**ATP synthase subunit alpha (ATP5F1A) in Oryctolagus cuniculus**

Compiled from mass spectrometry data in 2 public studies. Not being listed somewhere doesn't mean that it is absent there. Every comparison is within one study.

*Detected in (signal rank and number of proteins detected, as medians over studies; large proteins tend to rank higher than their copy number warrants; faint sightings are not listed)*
- heart left ventricle	no. 8 of 4300 (1 study)
- liver	no. 74 of 1100 (1 study)
- liver (Oryctolagus cuniculus with Rabbit haemorrhagic disease virus)	no. 100 of 1200 (1 study)